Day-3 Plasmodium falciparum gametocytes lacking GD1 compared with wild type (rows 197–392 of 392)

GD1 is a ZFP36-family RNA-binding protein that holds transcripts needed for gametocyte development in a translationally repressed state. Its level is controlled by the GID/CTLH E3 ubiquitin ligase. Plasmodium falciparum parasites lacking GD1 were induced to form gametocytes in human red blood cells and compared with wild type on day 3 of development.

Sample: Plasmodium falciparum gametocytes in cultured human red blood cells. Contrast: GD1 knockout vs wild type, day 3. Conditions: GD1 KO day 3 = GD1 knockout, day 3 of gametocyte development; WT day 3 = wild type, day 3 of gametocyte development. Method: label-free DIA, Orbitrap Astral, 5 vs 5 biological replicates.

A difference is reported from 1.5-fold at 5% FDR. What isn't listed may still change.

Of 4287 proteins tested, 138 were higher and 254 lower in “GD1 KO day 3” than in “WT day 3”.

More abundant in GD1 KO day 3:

| gene | protein name | fold change | same direction in | q |
| --- | --- | --- | --- | --- |
| PF3D7_1449400 | Crossover junction endonuclease MUS81 | 1.6x | 5/5 | 0.001 |
| PF3D7_0313100 | Ubiquitin-protein ligase, putative | 1.6x | 5/5 | 8e-06 |
| PF3D7_1038900 | Esterase, putative | 1.6x | 5/5 | 4e-05 |
| PF3D7_1447100 | Uncharacterized protein | 1.6x | 5/5 | 0.002 |
| PF3D7_0111300 | P-loop containing nucleoside triphosphate hydrolase, putative | 1.6x | 5/5 | 2e-05 |
| PF3D7_1252700 | Plasmodium RESA N-terminal domain-containing protein | 1.6x | 5/5 | 0.002 |
| PF3D7_1436000 | Glucose-6-phosphate isomerase | 1.6x | 5/5 | 0.01 |
| PF3D7_0920400 | Uncharacterized protein | 1.6x | 5/5 | 0.0008 |
| PF3D7_0520800 | Uncharacterized protein | 1.6x | 5/5 | 2e-06 |
| PF3D7_1334100 | Origin recognition complex subunit 1 | 1.6x | 5/5 | 0.0001 |
| PF3D7_0532600 | Uncharacterized protein | 1.6x | 5/5 | 0.02 |
| PF3D7_1001000 | Plasmodium RESA N-terminal domain-containing protein | 1.6x | 5/5 | 0.002 |
| PF3D7_1001200 | Acyl-CoA-binding domain-containing protein 6 | 1.6x | 5/5 | 0.0002 |
| PF3D7_1339300 | Uncharacterized protein | 1.6x | 5/5 | 0.0006 |
| PF3D7_1430700 | Glutamate dehydrogenase | 1.6x | 5/5 | 3e-05 |
| PF3D7_1443500 | Poly(A)-specific ribonuclease PARN, putative | 1.6x | 5/5 | 2e-05 |
| PF3D7_1333000 | 20 kDa chaperonin | 1.6x | 4/5 | 0.05 |
| PF3D7_1013600 | Uncharacterized protein | 1.6x | 5/5 | 4e-07 |
| PF3D7_1004700 | Uncharacterized protein | 1.6x | 5/5 | 0.04 |
| PF3D7_0914500 | Uncharacterized protein | 1.6x | 5/5 | 2e-05 |
| PF3D7_1124700 | GrpE protein homolog | 1.6x | 5/5 | 3e-07 |
| PF3D7_0211600 | UDP-N-acetylglucosamine transferase subunit ALG14 | 1.6x | 5/5 | 0.02 |
| PF3D7_0912800 | tRNA (adenine(58)-N(1))-methyltransferase non-catalytic subunit TRM6 | 1.6x | 5/5 | 5e-06 |
| PF3D7_1413000 | Myb-like domain-containing protein | 1.5x | 5/5 | 0.02 |
| PF3D7_1239700 | ATP-dependent zinc metalloprotease FTSH 1 | 1.5x | 5/5 | 2e-07 |
| PF3D7_1134700 | DNA-directed RNA polymerase subunit beta | 1.5x | 5/5 | 4e-06 |
| PF3D7_1341500 | Inner membrane complex suture component, putative | 1.5x | 5/5 | 0.0003 |
| PF3D7_1132900 | Glycine cleavage system H protein | 1.5x | 5/5 | 7e-05 |
| PF3D7_1106500 | Uncharacterized protein | 1.5x | 5/5 | 3e-05 |
| TPI | Triosephosphate isomerase | 1.5x | 5/5 | 0.01 |
| PF3D7_1443900 | Heat shock protein 90, putative | 1.5x | 5/5 | 2e-06 |
| PF3D7_0414700 | GTP-binding protein, putative | 1.5x | 5/5 | 0.03 |
| PF3D7_0113700 | Heat shock protein 40, type II | 1.5x | 5/5 | 0.01 |
| PF3D7_1039700 | Pfmc-2TM Maurer's cleft two transmembrane protein | 1.5x | 5/5 | 6e-06 |
| PF3D7_0502900 | Mitochondrial import inner membrane translocase subunit | 1.5x | 5/5 | 0.0002 |
| PF3D7_1021500 | ATP-dependent RNA helicase | 1.5x | 5/5 | 4e-06 |
| PF3D7_0917000 | Merozoite organizing protein | 1.5x | 5/5 | 4e-06 |
| PF3D7_1347300 | Uncharacterized protein | 1.5x | 5/5 | 0.003 |
| PF3D7_0320600 | Uncharacterized protein | 1.5x | 5/5 | 0.02 |
| PF3D7_0523400 | DnaJ protein, putative | 1.5x | 5/5 | 1e-07 |
| PF3D7_1325900 | Uncharacterized protein | 1.5x | 5/5 | 0.003 |
| PF3D7_1321900 | Uncharacterized protein | 1.5x | 5/5 | 0.0002 |
| PF3D7_0722600 | U3 small nucleolar RNA-associated protein 7, putative | 1.5x | 5/5 | 6e-05 |

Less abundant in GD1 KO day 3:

| gene | protein name | fold change | same direction in | q |
| --- | --- | --- | --- | --- |
| PF3D7_0418000 | Uncharacterized protein | 2x | 5/5 | 0.0001 |
| PF3D7_0607800 | GTP-binding protein, putative | 2x | 5/5 | 0.05 |
| PF3D7_0929600 | G2 protein, putative | 2x | 5/5 | 0.0007 |
| PF3D7_0619300 | Uncharacterized protein | 2x | 5/5 | 3e-06 |
| PF3D7_0421700 | Uncharacterized protein | 2x | 3/3 | 0.01 |
| PF3D7_0408000 | Uncharacterized protein | 2x | 5/5 | 0.006 |
| PF3D7_1236200 | Vacuolar import/degradation Vid27 C-terminal domain-containing protein | 2x | 5/5 | 9e-07 |
| PF3D7_0932000 | Uncharacterized protein | 2x | 5/5 | 8e-06 |
| PF3D7_0603900 | Uncharacterized protein | 2x | 5/5 | 2e-06 |
| GAP45 | Glideosome-associated protein 45 | 2x | 5/5 | 7e-08 |
| PF3D7_1341700 | Uncharacterized protein | 2x | 5/5 | 0.004 |
| PF3D7_0205100 | Uncharacterized protein | 2x | 5/5 | 8e-08 |
| PF3D7_0829600 | Early transcribed membrane protein 8 | 2x | 5/5 | 1e-05 |
| PF3D7_1003400 | Uncharacterized protein | 1.9x | 5/5 | 9e-08 |
| PF3D7_1206500 | Tat binding protein 1(TBP-1)-interacting protein, putative | 1.9x | 5/5 | 0.005 |
| PF3D7_0423500 | Glideosome associated protein with multiple membrane spans 2 | 1.9x | 5/5 | 0.0002 |
| PF3D7_1319700 | Protein phosphatase PP2A regulatory subunit A, putative | 1.9x | 5/5 | 0.002 |
| PF3D7_1431400 | Surface-related antigen SRA | 1.9x | 5/5 | 0.02 |
| PF3D7_0204100 | Sel1 repeat-containing protein, putative | 1.9x | 5/5 | 5e-09 |
| PF3D7_0504900 | PPPDE domain-containing protein | 1.9x | 5/5 | 6e-07 |
| PF3D7_1405700 | RING zinc finger protein, putative | 1.9x | 5/5 | 3e-06 |
| PF3D7_1319800 | Uncharacterized protein | 1.9x | 5/5 | 7e-09 |
| PF3D7_0729700 | Uncharacterized protein | 1.9x | 5/5 | 0.0008 |
| PF3D7_0621400 | Inner membrane complex protein 1j, putative | 1.9x | 5/5 | 0.002 |
| PF3D7_1429200 | AP2 domain transcription factor AP2-O3, putative | 1.9x | 5/5 | 9e-05 |
| PF3D7_1406500 | WD repeat-containing protein 65, putative | 1.9x | 5/5 | 0.003 |
| PF3D7_0316000 | Microneme associated antigen | 1.9x | 5/5 | 0.0003 |
| PF3D7_0115100 | Plasmodium RESA N-terminal domain-containing protein | 1.9x | 5/5 | 0.0001 |
| PF3D7_0218300 | rRNA methyltransferase 1, mitochondrial | 1.9x | 5/5 | 0.01 |
| PF3D7_0515400 | Uncharacterized protein | 1.9x | 5/5 | 0.003 |
| PF3D7_1440600 | Protein SOC3, putative | 1.9x | 5/5 | 0.0006 |
| PF3D7_1422600 | Uncharacterized protein | 1.8x | 5/5 | 0.002 |
| PF3D7_1428500 | Protein kinase, putative | 1.8x | 5/5 | 7e-06 |
| PF3D7_0715200 | Uncharacterized protein | 1.8x | 5/5 | 3e-07 |
| PF3D7_0928900 | Guanylate kinase | 1.8x | 4/5 | 0.02 |
| PF3D7_1415100 | Uncharacterized protein | 1.8x | 5/5 | 0.03 |
| coxI | Cytochrome b | 1.8x | 5/5 | 0.002 |
| PF3D7_0313200 | Uncharacterized protein | 1.8x | 5/5 | 0.005 |
| PF3D7_1356400 | Phosphatase 2A regulatory subunit-related protein, putative | 1.8x | 5/5 | 1e-07 |
| PF3D7_1475500 | LCCL domain-containing protein | 1.8x | 5/5 | 2e-06 |
| PF3D7_1311100 | Meiosis-specific nuclear structural protein 1 | 1.8x | 5/5 | 0.002 |
| MCA3 | Metacaspase-3 | 1.8x | 5/5 | 3e-07 |
| PF3D7_1229900.2 | Dynein regulatory complex subunit 7 MORN domain-containing protein | 1.8x | 3/3 | 0.02 |
| PF3D7_0517100 | Uncharacterized protein | 1.8x | 4/4 | 0.02 |
| PF3D7_0802900 | Uncharacterized protein | 1.8x | 5/5 | 9e-06 |
| PF3D7_0409500 | NAD(P)-binding protein, putative | 1.8x | 5/5 | 4e-07 |
| PF3D7_1006100 | CCR4-NOT transcription complex subunit 5, putative | 1.8x | 5/5 | 1e-05 |
| PF3D7_0924000 | Patatin-like phospholipase, putative | 1.8x | 5/5 | 1e-07 |
| PF3D7_0624300 | CPW-WPC family protein | 1.8x | 5/5 | 0.003 |
| PF3D7_1125200 | Ubiquitin-like domain-containing protein | 1.8x | 5/5 | 3e-06 |
| PF3D7_0720500 | Uncharacterized protein | 1.8x | 5/5 | 4e-07 |
| PF3D7_0315500 | Large ribosomal subunit protein uL29m | 1.8x | 5/5 | 0.0007 |
| PF3D7_0502400 | Merozoite surface protein 8 | 1.8x | 5/5 | 2e-08 |
| PF3D7_0806100 | Uncharacterized protein | 1.8x | 5/5 | 0.008 |
| PF3D7_1023600 | DUF4200 domain-containing protein | 1.7x | 5/5 | 0.003 |
| PF3D7_1319600 | ACDC domain-containing protein, putative | 1.7x | 5/5 | 1e-06 |
| PF3D7_0906400 | Dynein intermediate light chain, putative | 1.7x | 5/5 | 0.0008 |
| PF3D7_0408200 | Uncharacterized protein | 1.7x | 5/5 | 3e-05 |
| PF3D7_0404800 | Uncharacterized protein | 1.7x | 5/5 | 0.006 |
| PF3D7_1451700 | Calcineurin subunit B | 1.7x | 5/5 | 0.01 |
| PF3D7_0909700 | FHA domain protein, putative | 1.7x | 5/5 | 2e-06 |
| PF3D7_1363800 | Nuclear fusion protein, putative | 1.7x | 5/5 | 0.003 |
| PF3D7_1423500 | Uncharacterized protein | 1.7x | 4/5 | 0.04 |
| LSM3 |  | 1.7x | 5/5 | 0.002 |
| PF3D7_0726600 | Uncharacterized protein | 1.7x | 5/5 | 0.0002 |
| PF3D7_1418300 | Calmodulin, putative | 1.7x | 3/3 | 0.04 |
| PF3D7_0319300 | Ubiquitin-conjugating enzyme E2, putative | 1.7x | 5/5 | 0.01 |
| PF3D7_0911100 | START domain-containing protein | 1.7x | 5/5 | 1e-06 |
| PF3D7_1143600 | Uncharacterized protein | 1.7x | 5/5 | 0.0009 |
| PF3D7_1140500 | Myosin K, putative | 1.7x | 5/5 | 0.0003 |
| PF3D7_1024800 | Exported protein 3 | 1.7x | 5/5 | 4e-08 |
| PF3D7_0925400 | Serine/threonine-protein phosphatase | 1.7x | 5/5 | 0.03 |
| PF3D7_1470300 | Uncharacterized protein | 1.7x | 5/5 | 0.005 |
| PF3D7_1126800 | RNA-binding protein, putative | 1.7x | 5/5 | 7e-08 |
| PF3D7_0934700 | UBX domain-containing protein, putative | 1.7x | 5/5 | 1e-07 |
| PF3D7_1452800 | Uncharacterized protein | 1.7x | 5/5 | 7e-05 |
| PF3D7_1403800 | Nuclear formin-like protein MISFIT, putative | 1.7x | 5/5 | 5e-06 |
| PF3D7_0924400 | Uncharacterized protein | 1.6x | 5/5 | 4e-06 |
| PF3D7_0507600 | Protein CAF40, putative | 1.6x | 5/5 | 1e-06 |
| PF3D7_0916000 | Major facilitator superfamily domain-containing protein, putative | 1.6x | 5/5 | 5e-06 |
| PF3D7_0518700 | mRNA-binding protein PUF1 | 1.6x | 5/5 | 2e-06 |
| PF3D7_1211000 | Kinesin-7, putative | 1.6x | 5/5 | 0.01 |
| ICP | Falstatin | 1.6x | 5/5 | 2e-06 |
| PF3D7_0619700 | F-box domain-containing protein | 1.6x | 5/5 | 6e-06 |
| PFS12P | Surface protein P12p | 1.6x | 5/5 | 5e-07 |
| PF3D7_1011500 | Uncharacterized protein | 1.6x | 5/5 | 5e-06 |
| PF3D7_1342200 | Uncharacterized protein | 1.6x | 5/5 | 0.0005 |
| PF3D7_1128600 | CCR4-NOT transcription complex subunit 2, putative | 1.6x | 5/5 | 8e-07 |
| PF3D7_1406800 | Glideosome associated protein with multiple membrane spans 3 | 1.6x | 5/5 | 1e-05 |
| PF3D7_0810600 | RNA helicase | 1.6x | 5/5 | 7e-08 |
| PF3D7_1436500 | GTP-binding protein, putative | 1.6x | 4/4 | 0.02 |
| PF3D7_1356800 | Serine/threonine protein kinase, putative | 1.6x | 5/5 | 2e-05 |
| PF3D7_0314700 | RING-type E3 ubiquitin transferase | 1.6x | 5/5 | 1e-06 |
| PF3D7_0114000 | Exported protein family 1 | 1.6x | 5/5 | 0.0002 |
| PF3D7_0513100 | Apicomplexan specific coiled coil protein | 1.6x | 5/5 | 0.001 |
| PF3D7_0828900 | Uncharacterized protein | 1.6x | 5/5 | 0.0004 |
| PF3D7_1110000 | Uncharacterized protein | 1.6x | 5/5 | 0.004 |
| PF3D7_1474900 | Trailer hitch homolog, putative | 1.6x | 5/5 | 0.0001 |
| PF11_0455 | Coiled-coil domain-containing protein PF3D7_1144200 | 1.6x | 5/5 | 0.03 |
| PF3D7_1216500 | Male development gene 1 | 1.6x | 5/5 | 0.0003 |
| PF3D7_1007800 | Uncharacterized protein | 1.6x | 5/5 | 2e-05 |
| PF07_0021 | Uncharacterized protein PF07_0021 | 1.6x | 5/5 | 0.0001 |
| PF3D7_1324600 | Uncharacterized protein | 1.6x | 5/5 | 2e-06 |
| PF3D7_0728300 | Uncharacterized protein | 1.6x | 5/5 | 0.003 |
| PF3D7_0318500 | Uncharacterized protein | 1.6x | 5/5 | 4e-06 |
| PF3D7_1017500 | Myosin essential light chain ELC | 1.6x | 5/5 | 3e-05 |
| PF3D7_1248500 | Bax inhibitor 1, putative | 1.6x | 5/5 | 0.002 |
| PF3D7_1449100 | CLASP domain-containing protein, putative | 1.6x | 5/5 | 2e-06 |
| PF3D7_0525300 | Uncharacterized protein | 1.6x | 5/5 | 0.0002 |
| PF3D7_1203600 | Holocytochrome c-type synthase | 1.6x | 5/5 | 0.0005 |
| PF3D7_0320400 | Oocyst capsule protein Cap380 | 1.6x | 5/5 | 0.003 |
| PF3D7_0812600 | Ubiquitin-conjugating enzyme E2, putative | 1.6x | 5/5 | 0.003 |
| PF3D7_0826200 | Alpha/beta hydrolase, putative | 1.6x | 5/5 | 0.01 |
| PF3D7_1319200 | Uncharacterized protein | 1.6x | 5/5 | 0.003 |
| MAL7P1.162 | Dynein heavy chain-like protein 1 | 1.6x | 5/5 | 0.0005 |
| PF3D7_1413300 | Uncharacterized protein | 1.6x | 5/5 | 0.004 |
| PF3D7_0809250 | Uncharacterized protein | 1.6x | 5/5 | 0.005 |
| PF3D7_0513900 | Uncharacterized protein | 1.6x | 5/5 | 0.0006 |
| PF3D7_0308300 | Uncharacterized protein | 1.6x | 5/5 | 2e-05 |
| PF3D7_0403900 | SET domain protein, putative | 1.6x | 5/5 | 0.0002 |
| PMX | Plasmepsin X | 1.6x | 5/5 | 0.0005 |
| PF3D7_0707700 | E3 ubiquitin-protein ligase CHIP | 1.6x | 5/5 | 3e-07 |
| PF3D7_1467800 | IMS import disulfide relay-system CHCH-CHCH-like Cx9C domain-containing protein | 1.6x | 5/5 | 5e-05 |
| PF3D7_1404400 | Ribosomal protein L16, mitochondrial, putative | 1.6x | 5/5 | 0.004 |
| PF3D7_1310000 | ATP synthase subunit O, mitochondrial, putative | 1.6x | 5/5 | 1e-05 |
| PF3D7_1468400 | Zinc finger protein, putative | 1.5x | 5/5 | 0.005 |
| PF3D7_1142300 | Uncharacterized protein | 1.5x | 5/5 | 3e-06 |
| PF3D7_0622100 | Uncharacterized protein | 1.5x | 5/5 | 0.03 |
| PF3D7_0612400 | Uncharacterized protein | 1.5x | 5/5 | 0.04 |
| PF3D7_1422500 | RING-type E3 ubiquitin transferase | 1.5x | 5/5 | 4e-06 |
| PF3D7_0415400 | Coatomer subunit zeta | 1.5x | 5/5 | 0.002 |
| GCbeta | Guanylate cyclase beta | 1.5x | 5/5 | 0.0002 |
| PF3D7_0717300 | Transcription initiation factor IIE subunit alpha, putative | 1.5x | 5/5 | 4e-06 |
| PF3D7_0309200 | Aurora kinase | 1.5x | 5/5 | 3e-06 |
| PF3D7_0312200 | Tetratricopeptide repeat protein, putative | 1.5x | 5/5 | 0.002 |
| PF3D7_0801600 | Uncharacterized protein | 1.5x | 5/5 | 0.003 |
| PF3D7_1107100 | Nucleic acid binding protein, putative | 1.5x | 5/5 | 1e-05 |
| PF3D7_1203300 | TBCC domain-containing protein, putative | 1.5x | 5/5 | 0.001 |
| PF3D7_0502700 | Uncharacterized protein | 1.5x | 5/5 | 0.01 |
| PF3D7_1310700 | RNA-binding protein, putative | 1.5x | 5/5 | 6e-07 |
| PF3D7_1456400 | Uncharacterized protein | 1.5x | 5/5 | 0.0003 |
| PF3D7_0522100 | Uncharacterized protein | 1.5x | 5/5 | 4e-05 |
| PF3D7_0524800 | Ubiquitin fusion degradation protein 1, putative | 1.5x | 5/5 | 0.0003 |
| PF3D7_1460100 | FYVE and coiled-coil domain-containing protein | 1.5x | 5/5 | 3e-06 |
| PF3D7_0730400 | IMP1-like protein, putative | 1.5x | 5/5 | 0.01 |
| PF3D7_0319400 | Kinesin-8, putative | 1.5x | 5/5 | 2e-06 |
| PF3D7_1233200.1 | Uncharacterized protein | 1.5x | 5/5 | 3e-06 |
| PF3D7_1215400 | Uncharacterized protein | 1.5x | 5/5 | 0.0006 |
| PF3D7_0717200 | Uncharacterized protein | 1.5x | 5/5 | 0.002 |
| PF3D7_1220000 | Zinc finger protein, putative | 1.5x | 5/5 | 0.002 |
| PF3D7_1031000 | Ookinete surface protein P25 | 1.5x | 5/5 | 3e-06 |
| PF3D7_0912100 | Zinc finger protein, putative | 1.5x | 5/5 | 0.0005 |
| PF3D7_0515700 | Glideosome-associated protein 40, putative | 1.5x | 5/5 | 3e-06 |